Title: Rattus norvegicus Family with sequence similarity 241 member A (LOC691931)

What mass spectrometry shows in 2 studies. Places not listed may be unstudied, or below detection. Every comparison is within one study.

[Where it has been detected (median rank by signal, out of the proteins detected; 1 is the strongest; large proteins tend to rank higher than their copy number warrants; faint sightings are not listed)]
- spermatocytes | rank 1300 of 4300 (1 study)
- spermatids | rank 1500 of 4200 (1 study)
- Sertoli cells | rank 1800 of 4400 (1 study)

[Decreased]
- 3 days of differentiation vs undifferentiated myoblasts [membrane-enriched fraction of rat L6 myoblast cell line differentiated into myotubes]: 1.4-fold (n=3)
- 7-day myotubes vs undifferentiated myoblasts [membrane-enriched fraction of rat L6 myoblast cell line differentiated into myotubes]: 2.2-fold (n=3)